# Uhrf1bp1, UHRF1-binding protein 1 in Rattus norvegicus

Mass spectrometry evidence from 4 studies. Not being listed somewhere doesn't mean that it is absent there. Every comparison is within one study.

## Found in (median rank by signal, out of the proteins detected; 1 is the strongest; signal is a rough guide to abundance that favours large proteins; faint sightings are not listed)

- cardiomyocytes; #3300 of 5500 (1 study)
- primitive heart tube; #4400 of 7100 (1 study)
- neurointermediate lobe of pituitary; #4300 of 7000 (1 study)

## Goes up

- 3 days of differentiation vs undifferentiated myoblasts [membrane-enriched fraction of rat L6 myoblast cell line differentiated into myotubes]: 1.6-fold (n=3)
- 7-day myotubes vs undifferentiated myoblasts [membrane-enriched fraction of rat L6 myoblast cell line differentiated into myotubes]: 1.8-fold (n=3)